**Arabidopsis thaliana Mitochondrial import inner membrane translocase subunit TIM44-2 (TIM44-2)**

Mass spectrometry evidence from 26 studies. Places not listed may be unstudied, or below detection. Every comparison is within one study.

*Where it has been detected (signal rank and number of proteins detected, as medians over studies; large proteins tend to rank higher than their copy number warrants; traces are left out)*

• cell suspension culture | #940 of 4800 (1 study)
• embryo | #670 of 1900 (1 study)
• cultured cells | #1200 of 3500 (3 studies, 550 to 2800)
• mature pollen | #1400 of 3700 (1 study)
• seedling | #2200 of 5400 (9 studies, middle half 2000 to 3000)
• leaf | #2200 of 4300 (1 study)
• shoot | #2800 of 4800 (2 studies, 2100 to 3600)
• whole plant | #2900 of 4800 (4 studies, 2200 to 3600)
• seed | #3800 of 7800 (1 study)
• root | #3600 of 6200 (4 studies, 2000 to 5500)

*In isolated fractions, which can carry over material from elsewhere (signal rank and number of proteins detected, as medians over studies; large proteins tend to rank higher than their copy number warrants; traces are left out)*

• cultured cells, clathrin-coated vesicles | #480 of 3400 (1 study)

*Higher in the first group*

• lon1-1 mutant vs wild type Col-0, in 8-day-old dark-grown seedlings of Arabidopsis thaliana: 1.6x (n=3)
• nitrogen starvation vs control with nitrogen, in atg5 knockout, in Arabidopsis thaliana plants: 1.7x (n=4)

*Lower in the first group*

• cycloheximide (24 h) vs no cycloheximide (24 h), wild type, in 15-day-old Arabidopsis thaliana Col-0 seedlings grown on MS agar with 1% sucrose: 2.2x (n=5)

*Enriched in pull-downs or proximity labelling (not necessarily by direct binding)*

• IMTACT affinity-purified vs crude mitochondrial fraction, flower buds, in mitochondria from flower buds of Arabidopsis thaliana expressing the IMTACT construct: 2.6x (n=4)